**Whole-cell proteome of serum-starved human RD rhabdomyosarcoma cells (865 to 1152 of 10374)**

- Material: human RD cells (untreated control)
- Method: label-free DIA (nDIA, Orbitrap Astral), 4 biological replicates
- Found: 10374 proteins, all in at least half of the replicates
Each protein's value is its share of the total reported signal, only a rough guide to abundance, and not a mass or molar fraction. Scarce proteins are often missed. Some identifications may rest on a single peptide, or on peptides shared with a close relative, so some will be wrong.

| Gene | Protein id | Name | Amount (%) |
| --- | --- | --- | --- |
| RBM8A | Q9Y5S9 | RNA-binding protein 8A | 0.022 |
| DCTN2 | Q13561 | Dynactin subunit 2 | 0.022 |
| SRP72 | O76094 | Signal recognition particle subunit SRP72 | 0.022 |
| HSD17B4 | P51659 | Peroxisomal multifunctional enzyme type 2 | 0.022 |
| MRTO4 | Q9UKD2 | mRNA turnover protein 4 homolog | 0.022 |
| CAPZA2 | P47755 | F-actin-capping protein subunit alpha-2 | 0.022 |
| RPL37A | P61513 | Large ribosomal subunit protein eL43 | 0.022 |
| SRP14 | P37108 | Signal recognition particle 14 kDa protein | 0.022 |
| XPNPEP1 | Q9NQW7 | Xaa-Pro aminopeptidase 1 | 0.022 |
| BLVRB | P30043 | Flavin reductase (NADPH) | 0.022 |
| ALDH9A1 | P49189 | 4-trimethylaminobutyraldehyde dehydrogenase | 0.022 |
| CSNK2A1 | P68400 | Casein kinase II subunit alpha | 0.022 |
| MOGS | Q13724 | Mannosyl-oligosaccharide glucosidase | 0.022 |
| AHCYL1 | O43865 | S-adenosylhomocysteine hydrolase-like protein 1 | 0.022 |
| GNG12 | Q9UBI6 | Guanine nucleotide-binding protein G(I)/G(S)/G(O) subunit gamma-12 | 0.022 |
| ELOC | Q15369 | Elongin-C | 0.022 |
| ABCE1 | P61221 | ATP-binding cassette sub-family E member 1 | 0.022 |
| COPS8 | Q99627 | COP9 signalosome complex subunit 8 | 0.022 |
| SNRPGP15 | A8MWD9 | Putative small nuclear ribonucleoprotein G-like protein 15 | 0.022 |
| TIMM13 | Q9Y5L4 | Mitochondrial import inner membrane translocase subunit Tim13 | 0.022 |
| NANS | Q9NR45 | N-acetylneuraminate-9-phosphate synthase | 0.022 |
| AARS1 | P49588 | Alanine--tRNA ligase, cytoplasmic | 0.022 |
| GFPT1 | Q06210 | Glutamine--fructose-6-phosphate aminotransferase [isomerizing] 1 | 0.021 |
| AP2B1 | P63010 | AP-2 complex subunit beta | 0.021 |
| SLC1A5 | Q15758 | Neutral amino acid transporter B(0) | 0.021 |
| FH | P07954 | Fumarate hydratase, mitochondrial | 0.021 |
| MTHFD2 | P13995 | Bifunctional methylenetetrahydrofolate dehydrogenase/cyclohydrolase, mitochondrial | 0.021 |
| TRIR | Q9BQ61 | Telomerase RNA component interacting RNase | 0.021 |
| PFKL | P17858 | ATP-dependent 6-phosphofructokinase, liver type | 0.021 |
| DNAJC8 | O75937 | DnaJ homolog subfamily C member 8 | 0.021 |
| HK1 | P19367 | Hexokinase-1 | 0.021 |
| ACAT1 | P24752 | Acetyl-CoA acetyltransferase, mitochondrial | 0.021 |
| SNRNP200 | O75643 | U5 small nuclear ribonucleoprotein 200 kDa helicase | 0.021 |
| UBE2M | P61081 | NEDD8-conjugating enzyme Ubc12 | 0.021 |
| PRKACA | P17612 | cAMP-dependent protein kinase catalytic subunit alpha | 0.021 |
| ARHGAP1 | Q07960 | Rho GTPase-activating protein 1 | 0.021 |
| EIF3F | O00303 | Eukaryotic translation initiation factor 3 subunit F | 0.021 |
| IDE | P14735 | Insulin-degrading enzyme | 0.021 |
| RECQL | P46063 | ATP-dependent DNA helicase Q1 | 0.021 |
| BCLAF1 | Q9NYF8 | Bcl-2-associated transcription factor 1 | 0.021 |
| USO1 | O60763 | General vesicular transport factor p115 | 0.021 |
| DYNLRB1 | Q9NP97 | Dynein light chain roadblock-type 1 | 0.021 |
| CTNNA1 | P35221 | Catenin alpha-1 | 0.021 |
| CIRBP | Q14011 | Cold-inducible RNA-binding protein | 0.021 |
| CDK6 | Q00534 | Cyclin-dependent kinase 6 | 0.021 |
| TWF2 | Q6IBS0 | Twinfilin-2 | 0.021 |
| API5 | Q9BZZ5 | Apoptosis inhibitor 5 | 0.021 |
| NAPA | P54920 | Alpha-soluble NSF attachment protein | 0.021 |
| NOP58 | Q9Y2X3 | Nucleolar protein 58 | 0.021 |
| PGLS | O95336 | 6-phosphogluconolactonase | 0.021 |
| HPRT1 | P00492 | Hypoxanthine-guanine phosphoribosyltransferase | 0.021 |
| CTTN | Q14247 | Src substrate cortactin | 0.021 |
| NDRG3 | Q9UGV2 | Protein NDRG3 | 0.021 |
| PRPF6 | O94906 | Pre-mRNA-processing factor 6 | 0.021 |
| SRP9 | P49458 | Signal recognition particle 9 kDa protein | 0.021 |
| SRRM2 | Q9UQ35 | Serine/arginine repetitive matrix protein 2 | 0.021 |
| NDUFA13 | Q9P0J0 | NADH dehydrogenase [ubiquinone] 1 alpha subcomplex subunit 13 | 0.021 |
| PFKM | P08237 | ATP-dependent 6-phosphofructokinase, muscle type | 0.021 |
| MCM5 | P33992 | DNA replication licensing factor MCM5 | 0.021 |
| COPG2 | Q9UBF2 | Coatomer subunit gamma-2 | 0.021 |
| HM13 | Q8TCT9 | Signal peptide peptidase | 0.021 |
| STAU1 | O95793 | Double-stranded RNA-binding protein Staufen homolog 1 | 0.021 |
| NLRP13 | Q86W25 | NACHT, LRR and PYD domains-containing protein 13 | 0.021 |
| AGPS | O00116 | Alkyldihydroxyacetonephosphate synthase, peroxisomal | 0.021 |
| SF3A1 | Q15459 | Splicing factor 3A subunit 1 | 0.021 |
| HEATR1 | Q9H583 | HEAT repeat-containing protein 1 | 0.021 |
| RPS15 | P62841 | Small ribosomal subunit protein uS19 | 0.021 |
| FIS1 | Q9Y3D6 | Mitochondrial fission 1 protein | 0.021 |
| H1-10 | Q92522 | Histone H1.10 | 0.021 |
| LMAN2 | Q12907 | Vesicular integral-membrane protein VIP36 | 0.021 |
| CRKL | P46109 | Crk-like protein | 0.021 |
| EIF1AY | O14602 | Eukaryotic translation initiation factor 1A, Y-chromosomal | 0.02 |
| MOB1B | Q7L9L4 | MOB kinase activator 1B | 0.02 |
| UBAP2L | Q14157 | Ubiquitin-associated protein 2-like | 0.02 |
| SLC7A5 | Q01650 | Large neutral amino acids transporter small subunit 1 | 0.02 |
| GGH | Q92820 | Gamma-glutamyl hydrolase | 0.02 |
| EFHD2 | Q96C19 | EF-hand domain-containing protein D2 | 0.02 |
| PPIH | O43447 | Peptidyl-prolyl cis-trans isomerase H | 0.02 |
| REEP5 | Q00765 | Receptor expression-enhancing protein 5 | 0.02 |
| COX7A2 | P14406 | Cytochrome c oxidase subunit 7A2, mitochondrial | 0.02 |
| PSMD12 | O00232 | 26S proteasome non-ATPase regulatory subunit 12 | 0.02 |
| MYBBP1A | Q9BQG0 | Myb-binding protein 1A | 0.02 |
| CHD4 | Q14839 | Chromodomain-helicase-DNA-binding protein 4 | 0.02 |
| FAM98B | Q52LJ0 | Protein FAM98B | 0.02 |
| ERO1A | Q96HE7 | ERO1-like protein alpha | 0.02 |
| EIF4G2 | P78344 | Eukaryotic translation initiation factor 4 gamma 2 | 0.02 |
| RNPS1 | Q15287 | RNA-binding protein with serine-rich domain 1 | 0.02 |
| PSMD13 | Q9UNM6 | 26S proteasome non-ATPase regulatory subunit 13 | 0.02 |
| COPZ1 | P61923 | Coatomer subunit zeta-1 | 0.02 |
| CACNG6 | Q9BXT2 | Voltage-dependent calcium channel gamma-6 subunit | 0.02 |
| XRN2 | Q9H0D6 | 5'-3' exoribonuclease 2 | 0.02 |
| SCP2 | P22307 | Sterol carrier protein 2 | 0.02 |
| ATP5F1D | P30049 | ATP synthase F(1) complex subunit delta, mitochondrial | 0.02 |
| ASNS | P08243 | Asparagine synthetase [glutamine-hydrolyzing] | 0.02 |
| MYO1B | O43795 | Unconventional myosin-Ib | 0.02 |
| SYPL1 | Q16563 | Synaptophysin-like protein 1 | 0.02 |
| NOLC1 | Q14978 | Nucleolar and coiled-body phosphoprotein 1 | 0.02 |
| ARMT1 | Q9H993 | Damage-control phosphatase ARMT1 | 0.02 |
| TNPO2 | O14787 | Transportin-2 | 0.02 |
| FKBP9 | O95302 | Peptidyl-prolyl cis-trans isomerase FKBP9 | 0.02 |
| GDI1 | P31150 | Rab GDP dissociation inhibitor alpha | 0.02 |
| BUB3 | O43684 | Mitotic checkpoint protein BUB3 | 0.02 |
| ALDH2 | P05091 | Aldehyde dehydrogenase, mitochondrial | 0.02 |
| DNM3 | Q9UQ16 | Dynamin-3 | 0.019 |
| ACOT13 | Q9NPJ3 | Acyl-coenzyme A thioesterase 13 | 0.019 |
| ITGB6 | P18564 | Integrin beta-6 | 0.019 |
| PIN1 | Q13526 | Peptidyl-prolyl cis-trans isomerase NIMA-interacting 1 | 0.019 |
| SMC2 | O95347 | Structural maintenance of chromosomes protein 2 | 0.019 |
| PSMD6 | Q15008 | 26S proteasome non-ATPase regulatory subunit 6 | 0.019 |
| TXNRD1 | Q16881 | Thioredoxin reductase 1, cytoplasmic | 0.019 |
| AP3B1 | O00203 | AP-3 complex subunit beta-1 | 0.019 |
| RO60 | P10155 | RNA-binding protein RO60 | 0.019 |
| TRIM25 | Q14258 | E3 ubiquitin/ISG15 ligase TRIM25 | 0.019 |
| DDX47 | Q9H0S4 | Probable ATP-dependent RNA helicase DDX47 | 0.019 |
| SFXN1 | Q9H9B4 | Sideroflexin-1 | 0.019 |
| RAB21 | Q9UL25 | Ras-related protein Rab-21 | 0.019 |
| NAXE | Q8NCW5 | NAD(P)H-hydrate epimerase | 0.019 |
| SUGT1 | Q9Y2Z0 | Protein SGT1 homolog | 0.019 |
| DYNC1LI1 | Q9Y6G9 | Cytoplasmic dynein 1 light intermediate chain 1 | 0.019 |
| PTMS | P20962 | Parathymosin | 0.019 |
| DES | P17661 | Desmin | 0.019 |
| DNAJC9 | Q8WXX5 | DnaJ homolog subfamily C member 9 | 0.019 |
| NOC2L | Q9Y3T9 | Nucleolar complex protein 2 homolog | 0.019 |
| SSR1 | P43307 | Translocon-associated protein subunit alpha | 0.019 |
| BAG6 | P46379 | Large proline-rich protein BAG6 | 0.019 |
| NOP56 | O00567 | Nucleolar protein 56 | 0.019 |
| NPM3 | O75607 | Nucleoplasmin-3 | 0.019 |
| SF1 | Q15637 | Splicing factor 1 | 0.019 |
| SEC11A | P67812 | Signal peptidase complex catalytic subunit SEC11A | 0.019 |
| SLC25A13 | Q9UJS0 | Electrogenic aspartate/glutamate antiporter SLC25A13, mitochondrial | 0.019 |
| TMX3 | Q96JJ7 | Protein disulfide-isomerase TMX3 | 0.019 |
| THRAP3 | Q9Y2W1 | Thyroid hormone receptor-associated protein 3 | 0.019 |
| PCMT1 | P22061 | Protein-L-isoaspartate(D-aspartate) O-methyltransferase | 0.019 |
| RCN3 | Q96D15 | Reticulocalbin-3 | 0.019 |
| GOT1 | P17174 | Aspartate aminotransferase, cytoplasmic | 0.019 |
| NOL7 | Q9UMY1 | U3 small nucleolar RNA-associated protein NOL7 | 0.019 |
| SEC24C | P53992 | Protein transport protein Sec24C | 0.019 |
| CYB5R1 | Q9UHQ9 | NADH-cytochrome b5 reductase 1 | 0.019 |
| NRDC | O43847 | Nardilysin | 0.019 |
| DUSP3 | P51452 | Dual specificity protein phosphatase 3 | 0.019 |
| TAGLN3 | Q9UI15 | Transgelin-3 | 0.019 |
| TP53I3 | Q53FA7 | Quinone oxidoreductase PIG3 | 0.019 |
| COPG1 | Q9Y678 | Coatomer subunit gamma-1 | 0.019 |
| SKP1 | P63208 | S-phase kinase-associated protein 1 | 0.019 |
| STAT1 | P42224 | Signal transducer and activator of transcription 1-alpha/beta | 0.019 |
| PDHA1 | P08559 | Pyruvate dehydrogenase E1 component subunit alpha, somatic form, mitochondrial | 0.019 |
| GNAS | Q5JWF2 | Guanine nucleotide-binding protein G(s) subunit alpha isoforms XLas | 0.019 |
| PIN4 | Q9Y237 | Peptidyl-prolyl cis-trans isomerase NIMA-interacting 4 | 0.019 |
| SLC25A11 | Q02978 | Mitochondrial 2-oxoglutarate/malate carrier protein | 0.019 |
| STOML2 | Q9UJZ1 | Stomatin-like protein 2, mitochondrial | 0.019 |
| ATXN10 | Q9UBB4 | Ataxin-10 | 0.019 |
| PAPSS1 | O43252 | Bifunctional 3'-phosphoadenosine 5'-phosphosulfate synthase 1 | 0.019 |
| DAP3 | P51398 | Small ribosomal subunit protein mS29 | 0.019 |
| CTNNA2 | P26232 | Catenin alpha-2 | 0.019 |
| EIF2S2 | P20042 | Eukaryotic translation initiation factor 2 subunit 2 | 0.019 |
| PGRMC2 | O15173 | Membrane-associated progesterone receptor component 2 | 0.018 |
| DEK | P35659 | Protein DEK | 0.018 |
| NUP205 | Q92621 | Nuclear pore complex protein Nup205 | 0.018 |
| COLGALT1 | Q8NBJ5 | Procollagen galactosyltransferase 1 | 0.018 |
| QDPR | P09417 | Dihydropteridine reductase | 0.018 |
| RBM14 | Q96PK6 | RNA-binding protein 14 | 0.018 |
| N4BP1 | O75113 | NEDD4-binding protein 1 | 0.018 |
| EHD1 | Q9H4M9 | EH domain-containing protein 1 | 0.018 |
| PPP2R2A | P63151 | Serine/threonine-protein phosphatase 2A 55 kDa regulatory subunit B alpha isoform | 0.018 |
| BLMH | Q13867 | Bleomycin hydrolase | 0.018 |
| DYNC1LI2 | O43237 | Cytoplasmic dynein 1 light intermediate chain 2 | 0.018 |
| DLST | P36957 | Dihydrolipoyllysine-residue succinyltransferase component of 2-oxoglutarate dehydrogenase complex, mitochondrial | 0.018 |
| ACADM | P11310 | Medium-chain specific acyl-CoA dehydrogenase, mitochondrial | 0.018 |
| FABP3 | P05413 | Fatty acid-binding protein, heart | 0.018 |
| PNP | P00491 | Purine nucleoside phosphorylase | 0.018 |
| CYFIP1 | Q7L576 | Cytoplasmic FMR1-interacting protein 1 | 0.018 |
| PTPN1 | P18031 | Tyrosine-protein phosphatase non-receptor type 1 | 0.018 |
| IPO4 | Q8TEX9 | Importin-4 | 0.018 |
| CTNND1 | O60716 | Catenin delta-1 | 0.018 |
| ADK | P55263 | Adenosine kinase | 0.018 |
| BCAT1 | P54687 | Branched-chain-amino-acid aminotransferase, cytosolic | 0.018 |
| DNM2 | P50570 | Dynamin-2 | 0.018 |
| RAB1A | P62820 | Ras-related protein Rab-1A | 0.018 |
| TRIP13 | Q15645 | Pachytene checkpoint protein 2 homolog | 0.018 |
| MVP | Q14764 | Major vault protein | 0.018 |
| ATP5PF | P18859 | ATP synthase peripheral stalk subunit F6, mitochondrial | 0.018 |
| UGGT1 | Q9NYU2 | UDP-glucose:glycoprotein glucosyltransferase 1 | 0.018 |
| HADH | Q16836 | Hydroxyacyl-coenzyme A dehydrogenase, mitochondrial | 0.018 |
| SH3GLB1 | Q9Y371 | Endophilin-B1 | 0.018 |
| SBDS | Q9Y3A5 | Ribosome maturation protein SBDS | 0.018 |
| CUTA | O60888 | Protein CutA | 0.018 |
| SGTA | O43765 | Small glutamine-rich tetratricopeptide repeat-containing protein alpha | 0.018 |
| UBQLN2 | Q9UHD9 | Ubiquilin-2 | 0.018 |
| AIFM1 | O95831 | Apoptosis-inducing factor 1, mitochondrial | 0.018 |
| NSF | P46459 | Vesicle-fusing ATPase | 0.018 |
| UFL1 | O94874 | E3 UFM1-protein ligase 1 | 0.018 |
| ERLIN2 | O94905 | Erlin-2 | 0.018 |
| UMPS | P11172 | Uridine 5'-monophosphate synthase | 0.018 |
| MAPK1IP1L | Q8NDC0 | MAPK-interacting and spindle-stabilizing protein-like | 0.018 |
| GRB2 | P62993 | Growth factor receptor-bound protein 2 | 0.018 |
| CHCHD3 | Q9NX63 | MICOS complex subunit MIC19 | 0.018 |
| PCBD1 | P61457 | Pterin-4-alpha-carbinolamine dehydratase | 0.018 |
| CSNK2B | P67870 | Casein kinase II subunit beta | 0.018 |
| PFAS | O15067 | Phosphoribosylformylglycinamidine synthase | 0.018 |
| BTF3L4 | Q96K17 | Transcription factor BTF3 homolog 4 | 0.018 |
| TMEM258 | P61165 | Dolichyl-diphosphooligosaccharide--protein glycosyltransferase subunit TMEM258 | 0.018 |
| PITPNB | P48739 | Phosphatidylinositol transfer protein beta isoform | 0.018 |
| IDI1 | Q13907 | Isopentenyl-diphosphate Delta-isomerase 1 | 0.018 |
| MSH6 | P52701 | DNA mismatch repair protein Msh6 | 0.018 |
| ADD1 | P35611 | Alpha-adducin | 0.018 |
| ATP1A2 | P50993 | Sodium/potassium-transporting ATPase subunit alpha-2 | 0.018 |
| PFDN1 | O60925 | Prefoldin subunit 1 | 0.018 |
| EIF2AK2 | P19525 | Interferon-induced, double-stranded RNA-activated protein kinase | 0.017 |
| PSPH | P78330 | Phosphoserine phosphatase | 0.017 |
| TXLNA | P40222 | Alpha-taxilin | 0.017 |
| SDHB | P21912 | Succinate dehydrogenase [ubiquinone] iron-sulfur subunit, mitochondrial | 0.017 |
| NDUFS3 | O75489 | NADH dehydrogenase [ubiquinone] iron-sulfur protein 3, mitochondrial | 0.017 |
| SURF4 | O15260 | Surfeit locus protein 4 | 0.017 |
| YKT6 | O15498 | Synaptobrevin homolog YKT6 | 0.017 |
| CTBP2 | P56545 | C-terminal-binding protein 2 | 0.017 |
| KRT6A | P02538 | Keratin, type II cytoskeletal 6A | 0.017 |
| PDCD6IP | Q8WUM4 | Programmed cell death 6-interacting protein | 0.017 |
| QKI | Q96PU8 | KH domain-containing RNA-binding protein QKI | 0.017 |
| PAK2 | Q13177 | Serine/threonine-protein kinase PAK 2 | 0.017 |
| NDUFA2 | O43678 | NADH dehydrogenase [ubiquinone] 1 alpha subcomplex subunit 2 | 0.017 |
| EHD3 | Q9NZN3 | EH domain-containing protein 3 | 0.017 |
| PPP1R14B | Q96C90 | Protein phosphatase 1 regulatory subunit 14B | 0.017 |
| MSI2 | Q96DH6 | RNA-binding protein Musashi homolog 2 | 0.017 |
| NRAS | P01111 | GTPase NRas | 0.017 |
| CHCHD2 | Q9Y6H1 | Coiled-coil-helix-coiled-coil-helix domain-containing protein 2 | 0.017 |
| MBOAT7 | Q96N66 | Membrane-bound acylglycerophosphatidylinositol O-acyltransferase MBOAT7 | 0.017 |
| RAB35 | Q15286 | Ras-related protein Rab-35 | 0.017 |
| IFIT1 | P09914 | Antiviral innate immune response effector IFIT1 | 0.017 |
| HNRNPUL1 | Q9BUJ2 | Heterogeneous nuclear ribonucleoprotein U-like protein 1 | 0.017 |
| TWF1 | Q12792 | Twinfilin-1 | 0.017 |
| NUP107 | P57740 | Nuclear pore complex protein Nup107 | 0.017 |
| NUMA1 | Q14980 | Nuclear mitotic apparatus protein 1 | 0.017 |
| HIBADH | P31937 | 3-hydroxyisobutyrate dehydrogenase, mitochondrial | 0.017 |
| ATP5MF | P56134 | ATP synthase F(0) complex subunit f, mitochondrial | 0.017 |
| CTNNB1 | P35222 | Catenin beta-1 | 0.017 |
| AP1G1 | O43747 | AP-1 complex subunit gamma-1 | 0.017 |
| CTSC | P53634 | Dipeptidyl peptidase 1 | 0.017 |
| ATP1B3 | P54709 | Sodium/potassium-transporting ATPase subunit beta-3 | 0.017 |
| YBX3 | P16989 | Y-box-binding protein 3 | 0.017 |
| MLEC | Q14165 | Malectin | 0.017 |
| GNL3 | Q9BVP2 | Guanine nucleotide-binding protein-like 3 | 0.017 |
| NAA50 | Q9GZZ1 | N-alpha-acetyltransferase 50 | 0.017 |
| OXSR1 | O95747 | Serine/threonine-protein kinase OSR1 | 0.017 |
| JPT1 | Q9UK76 | Jupiter microtubule associated homolog 1 | 0.017 |
| DPM1 | O60762 | Dolichol-phosphate mannosyltransferase subunit 1 | 0.017 |
| EMG1 | Q92979 | Ribosomal RNA small subunit methyltransferase NEP1 | 0.017 |
| NAGK | Q9UJ70 | N-acetyl-D-glucosamine kinase | 0.017 |
| PMPCB | O75439 | Mitochondrial-processing peptidase subunit beta | 0.017 |
| DDX42 | Q86XP3 | ATP-dependent RNA helicase DDX42 | 0.017 |
| TPR | P12270 | Nucleoprotein TPR | 0.017 |
| SYNE1 | Q8NF91 | Nesprin-1 | 0.017 |
| NCSTN | Q92542 | Nicastrin | 0.017 |
| NMT1 | P30419 | Glycylpeptide N-tetradecanoyltransferase 1 | 0.017 |
| DDAH2 | O95865 | Putative hydrolase DDAH2 | 0.017 |
| AP2M1 | Q96CW1 | AP-2 complex subunit mu | 0.017 |
| SNX1 | Q13596 | Sorting nexin-1 | 0.016 |
| GPX8 | Q8TED1 | Probable glutathione peroxidase 8 | 0.016 |
| DNAJB1 | P25685 | DnaJ homolog subfamily B member 1 | 0.016 |
| CTSA | P10619 | Lysosomal protective protein | 0.016 |
| FAM3C | Q92520 | Protein FAM3C | 0.016 |
| ARHGEF2 | Q92974 | Rho guanine nucleotide exchange factor 2 | 0.016 |
| NDUFV2 | P19404 | NADH dehydrogenase [ubiquinone] flavoprotein 2, mitochondrial | 0.016 |
| IFIT3 | O14879 | Interferon-induced protein with tetratricopeptide repeats 3 | 0.016 |
| CDV3 | Q9UKY7 | Protein CDV3 homolog | 0.016 |
| PSMD9 | O00233 | 26S proteasome non-ATPase regulatory subunit 9 | 0.016 |
| AKR1A1 | P14550 | Aldo-keto reductase family 1 member A1 | 0.016 |
| NIPSNAP1 | Q9BPW8 | Protein NipSnap homolog 1 | 0.016 |
| PLOD1 | Q02809 | Procollagen-lysine,2-oxoglutarate 5-dioxygenase 1 | 0.016 |
| DDX19A | Q9NUU7 | ATP-dependent RNA helicase DDX19A | 0.016 |
| NAT10 | Q9H0A0 | RNA cytidine acetyltransferase | 0.016 |
| SNX3 | O60493 | Sorting nexin-3 | 0.016 |
| GNPDA1 | P46926 | Glucosamine-6-phosphate deaminase 1 | 0.016 |
| HMGN1 | P05114 | Non-histone chromosomal protein HMG-14 | 0.016 |
| ATP6V1B2 | P21281 | V-type proton ATPase subunit B, brain isoform | 0.016 |
| RANGAP1 | P46060 | Ran GTPase-activating protein 1 | 0.016 |
| ASAH1 | Q13510 | Acid ceramidase | 0.016 |
| CTSB | P07858 | Cathepsin B | 0.016 |
| TMED10 | P49755 | Transmembrane emp24 domain-containing protein 10 | 0.016 |
| TMSB15B | A0A087X1C1 | Thymosin beta-15B | 0.016 |
| MTCH2 | Q9Y6C9 | Mitochondrial carrier homolog 2 | 0.016 |
| RPS27L | Q71UM5 | Ribosomal protein eS27-like | 0.016 |
| LRRC47 | Q8N1G4 | Leucine-rich repeat-containing protein 47 | 0.016 |
| GNAI2 | P04899 | Guanine nucleotide-binding protein G(i) subunit alpha-2 | 0.016 |
| EIF4E | P06730 | Eukaryotic translation initiation factor 4E | 0.016 |
| SNRNP40 | Q96DI7 | U5 small nuclear ribonucleoprotein 40 kDa protein | 0.016 |
| MCFD2 | Q8NI22 | Multiple coagulation factor deficiency protein 2 | 0.016 |
| PBDC1 | Q9BVG4 | Protein PBDC1 | 0.016 |
| ATP5MJ | P56378 | ATP synthase F(0) complex subunit j, mitochondrial | 0.016 |